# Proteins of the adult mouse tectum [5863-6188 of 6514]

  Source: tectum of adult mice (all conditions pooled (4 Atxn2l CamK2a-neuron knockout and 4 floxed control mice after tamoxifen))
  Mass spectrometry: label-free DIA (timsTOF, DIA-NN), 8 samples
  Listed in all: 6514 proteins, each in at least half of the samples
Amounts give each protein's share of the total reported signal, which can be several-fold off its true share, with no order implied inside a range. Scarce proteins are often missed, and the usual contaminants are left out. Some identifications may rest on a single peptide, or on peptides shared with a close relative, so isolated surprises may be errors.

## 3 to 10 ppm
AAGAB; AATK; ABCA9; ACSS3; AHSA2P; AKAP5; ANAPC16; ANKRD27; AOX1; AP3S2; AP4S1; APBB3; ARHGEF40; ARMC9; ASB13; ATF7IP; ATP6V0A2; AXL; BCL11A; BLTP3A; BMP2K; BRD1; C1QL2; CAMK1G; CASP6.
CCDC120 (Coiled-coil domain containing 120) from Equus caballus; CCDC85B; CDK12; CLOCK; COCH; COMMD7; CPQ; CRTC3; CUL9; CXCL12; DAD1; DCP2; DCUN1D2; DDX20; DENND4A; DENND6A; DHX8; DNAAF9; DPF3; DTNBP1; ECD; EMSY; EP300; EPC2; EPHA6.
EPHB6; EXOSC10; EYA3; FAM3A; FBXL3; FBXO45; FBXW5; FHOD1; FOXK2; FRMPD1; FRS2; FZD2; GARRE1; GATAD2A; GLCE; GPAT3; GPX7; GREM2; GRN; GTF2E1; HCFC2; HLTF; HS6ST1; IFNGR1; IFT122.
IFT20; IGDCC4; INTS11; IPO13; ITGA3; ITGB1BP1; KANK1; KANK2; KCNK2; KCNT2; KCTD6; KCTD9; KHDC4; KICS2; KIF16B; KMT2A; KPNA5; LANCL3; LMO4; LONRF2; LSM5; LZTS1; M6PR; MAP2K3; MAP3K9.
MAST3; MID1; MNAT1; MTF1; MTMR14; MYOF; MYRIP; NALCN; NDC1; NEU1; NGFR; NMNAT1; NOL4L; NSA2; NSMAF; NT5C3B; NUDT8; NUP160; NXN; OPRD1; P2RY1; PAQR4; PCYOX1L; PDF; PDZD2.
PEX3; PHACTR3; PHF1; PHLPP2; PIAS4; PLOD1; POU3F3; PPIL2; PPM1M; PPOX; PPP1R3G; PPP4R3A; PRAG1; PRKRIP1; PRPF18; RAPGEF3; RASGRP1; RBM12B; RBPMS; RDH10; RETREG2; RFC4; RIN2; RIOK3; RIPOR2.
RNASEH2A; RNF121; RNF157; RNF41; RPUSD4; RRP9; SAMD4A; SDF2L1; SEMA4G; SEMA5A; SENP7; SETD1A; SH3PXD2B; SLC36A1; SLC5A7; SLC9A8; SNN; SOWAHA; SPATA5; SPHK2; STARD5; STK16; SVIL; SYK; TAB3.
TAF7; TAF8; TBC1D25; TCAIM; TDG; TEAD1; TLE1; TMEM106B (Transmembrane protein 106B) from Sarcophilus harrisii; TMEM94; TOMM5; TOX4; TPP1; TPRN; TSNAX; TXNL4B; UBE2F; UBR5; UCN; UNC5B; USP45; USP6NL; UTP15; WDR81; WSCD1; XIAP.
ZBTB8OS; ZC3HC1; ZCCHC8; ZCRB1; ZNF281; ZNF532; ZNF622; ZNF687; ZNF771.

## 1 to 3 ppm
AATF; ABCC1; ACTA1; ARC; ATF2; B9D1; BCCIP; BRD7; BTBD1; CA5B; CCN2; CCNH; CDYL2; CHUK; CLUAP1; COQ10A; CRIPT; CSMD1; DCTPP1; DCUN1D3; DDX54; DNTTIP2; DRP2; EED.
ENOX1; EP400; EXOSC4; FBLIM1; FGD6; FIZ1; FOXP1; FUCA1; GABRA5; GALM; GFPT2; GMEB2; GRIK5; GSKIP; HEATR6; HELZ; HIRA; ID4; ING3; INPP5D; INSYN1; INTS14; JCAD; KDM3B.
KIAA1522 (KIAA1522); KLF13; KLHDC8B; KLHL5; LINGO3; LRATD1; LRP6; LZTS2; METTL16; MFHAS1; MGAT5; MTRF1L; MYT1L; NAF1; NAGK; NFRKB; NR2F2; NSD2; ODF2; PAN3; PAPOLA; PARD6A; PAXIP1; PCF11.
PDE11A; PEX1; PHKG2; PIK3C2B; PNO1; PPP4R1; PRKN; PRR14; PTPN12; PUS7L; RAB43; RAP1B; RBM19; RBM7; RCC1L; RCOR1; RFESD; RHOBTB3; RNGTT; SEMA3E; SFSWAP; SGCD; SHC1; SHPRH.
SIDT2; SLC38A2; SOGA1; STARD13; STN1; SYNE2; TAF5; TBRG4; TESK1; THAP11; THAP12; TMTC1; TRIM37; TRIP6; TRPC4AP; TUT4; USP21; WARS2; ZBTB14; ZDHHC3; ZNF536.